Cold agitated versus room-temperature storage of human platelet concentrates: metabolites at day 2

Pooled buffy-coat platelet concentrates in plasma were split, and matched units were stored for 2 days either at 4 °C with agitation or at the standard 22 °C with agitation. Whole concentrate, including plasma, was extracted and analysed by negative-ion LC-MS. Refrigeration slows metabolism, and cold-stored platelets are being evaluated as a longer-lasting transfusion product.

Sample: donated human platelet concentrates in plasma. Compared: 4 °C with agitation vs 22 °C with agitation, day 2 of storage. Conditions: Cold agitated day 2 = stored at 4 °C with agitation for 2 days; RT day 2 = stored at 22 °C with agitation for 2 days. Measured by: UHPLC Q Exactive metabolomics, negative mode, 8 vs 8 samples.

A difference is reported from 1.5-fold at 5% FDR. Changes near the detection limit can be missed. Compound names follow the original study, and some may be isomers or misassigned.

Of 68 compounds compared, 2 were higher and 1 lower in “Cold agitated day 2” than in “RT day 2”.

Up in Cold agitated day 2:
molecule,fold,same_direction_in
Dihomo-gamma-linolenic acid,1.6×,8/8
Inosine,1.5×,8/8

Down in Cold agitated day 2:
metabolite,fold,same_direction_in
2-Oxoglutaric acid,1.5×,8/8

After two days, 2-oxoglutarate is lower in the refrigerated units, and inosine and dihomo-gamma-linolenic acid are higher. 2-Oxoglutarate is produced when amino acids are broken down by transamination, and it rises during the first week of room-temperature storage. Few metabolites differ this early.